TVAG_195900 – Uncharacterized protein in Trichomonas vaginalis

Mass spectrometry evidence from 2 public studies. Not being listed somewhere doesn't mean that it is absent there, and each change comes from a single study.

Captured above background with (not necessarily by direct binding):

TvTom40-2-HA pull-down vs wild-type control, crosslinked [anti-HA pull-downs from hydrogenosomes of Trichomonas vaginalis cultured cells]: 2.6x (n=4)
Tom36 pull-down vs wild-type control, crosslinked [anti-HA pull-downs from hydrogenosomes of Trichomonas vaginalis cultured cells]: 2.9x (n=4)
Tom36 pull-down vs wild-type control, native conditions [anti-HA pull-downs from hydrogenosomes of Trichomonas vaginalis cultured cells]: quantified only in Tom36 bait (n=4)
HA-tagged TVAG_061900 pull-down vs untagged parent strain [anti-HA pull-downs from isolated hydrogenosomes of Trichomonas vaginalis]: 9.8x (n=3)
HA-tagged TVAG_370860 pull-down vs untagged parent strain [anti-HA pull-downs from isolated hydrogenosomes of Trichomonas vaginalis]: 5.1x (n=3)